Escherichia coli puuD (Gamma-glutamyl-gamma-aminobutyrate hydrolase PuuD) [P76038]

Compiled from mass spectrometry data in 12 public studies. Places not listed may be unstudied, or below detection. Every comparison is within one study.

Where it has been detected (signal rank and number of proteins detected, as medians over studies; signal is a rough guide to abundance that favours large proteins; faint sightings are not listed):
cultured cells	rank 1100 of 2400 (4 studies, 560 to 1600)
biofilm	rank 1200 of 2400 (1 study)

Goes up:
Escherichia coli K-12 cells; norvaline added vs no addition, editing-deficient IleRS with clpB deletion: 1.9x (n=4)
Escherichia coli K-12 MG1655 cells grown in MOPS glucose minimal medium; aerobic vs anaerobic growth, wild type: 41x (n=3)
Escherichia coli K-12 MG1655 cells grown in Gutnick minimal medium and nitrogen-starved for 24 h; hfq deletion vs wild type: 4.5x (n=3)
soluble fraction of E. coli delta metC cells grown in minimal medium to stationary phase; Resc4 expression vs natural metC expression: 3.7x (n=3)

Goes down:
Escherichia coli K-12 cells; editing-deficient IleRS vs wild-type IleRS, both with clpB deletion and norvaline added: 3.9x (n=4)
Escherichia coli W3110 Δrha cells carrying a rhamnose-inducible expression vector, grown in LB; periplasmic hGH production (PhoA signal peptide) vs empty vector: 2.4x (n=3)
Escherichia coli K-12 MG1655 cells grown in MOPS glucose minimal medium; fur deletion vs wild type, aerobic growth: 4.3x (n=3)
Escherichia coli K-12 MG1655 cultures; lon E240K suppressor vs rnpA49 parent, both at 30 C: 2.7x (n=2)
Escherichia coli K-12 MG1655 cultures; lon E240K suppressor vs rnpA49 parent, both at 40 C: 4.3x (n=2)
Escherichia coli K-12 MG1655 cultures; 5x rnpA49 amplification vs rnpA49 parent, both at 40 C: 2.5x (n=2)
Escherichia coli cells grown in M9 minimal medium; glucose plus casamino acids vs glucose only, strain LY177: 2x (n=3)
Escherichia coli BW25113 cells grown in Mueller Hinton broth, exponential phase; tolC ybjP double deletion vs wild type, exponential phase: 16x (n=3)
Escherichia coli BW25113 cells grown in Mueller Hinton broth, stationary phase; tolC ybjP double deletion vs wild type, stationary phase: 24x (n=3)

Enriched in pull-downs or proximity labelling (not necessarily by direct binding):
soluble lysate of Escherichia coli on Ni-NTA columns; Resc4 pull-down vs column without bait: quantified only in Resc4 bait (n=2)